# MNSOD (Superoxide dismutase) in Gallus gallus

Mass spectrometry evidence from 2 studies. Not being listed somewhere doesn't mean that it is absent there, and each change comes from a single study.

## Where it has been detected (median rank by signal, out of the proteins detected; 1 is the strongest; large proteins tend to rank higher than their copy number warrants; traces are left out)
breast muscle | #450 of 1300 (1 study)
chondrogenic micromass culture | #1100 of 5900 (1 study)

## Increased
chondrogenic micromass cultures from chicken embryonic limb bud chondroprogenitor cells | day 15 vs day 1 of chondrogenic culture | 3x (n=3)
chondrogenic micromass cultures from chicken embryonic limb bud chondroprogenitor cells | day 6 vs day 1 of chondrogenic culture | 2.6x (n=3)